== Cancer-associated gene 1 protein-like (I79_008472) in Cricetulus griseus [G3HD93] ==

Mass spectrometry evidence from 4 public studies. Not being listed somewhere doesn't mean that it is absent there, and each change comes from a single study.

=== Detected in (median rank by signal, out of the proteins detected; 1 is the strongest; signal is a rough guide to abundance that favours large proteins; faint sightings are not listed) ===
• CHO-K1GS cells  #310 of 4700 (1 study)
• CHO-K1 cells  #390 of 4400 (3 studies, 340 to 1800)

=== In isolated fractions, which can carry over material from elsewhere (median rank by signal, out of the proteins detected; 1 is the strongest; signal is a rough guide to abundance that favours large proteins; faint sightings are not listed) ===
• CHO cells, subcellular fractions pooled  #640 of 4600 (1 study)